Title: Bacteroides thetaiotaomicron BT_1976a, Putative lipoprotein

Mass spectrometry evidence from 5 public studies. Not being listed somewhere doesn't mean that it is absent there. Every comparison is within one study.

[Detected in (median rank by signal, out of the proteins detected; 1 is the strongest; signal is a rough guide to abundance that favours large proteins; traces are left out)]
  cultured cells | no. 910 of 1900 (4 studies, 730 to 920)
  cultured cells (Bacteroides thetaiotaomicron with Agathobacter rectalis) | no. 1000 of 2000 (1 study)

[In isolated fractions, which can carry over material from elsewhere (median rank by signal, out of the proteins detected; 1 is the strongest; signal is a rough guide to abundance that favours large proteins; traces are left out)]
  cultured cells, membranes | no. 350 of 3200 (1 study)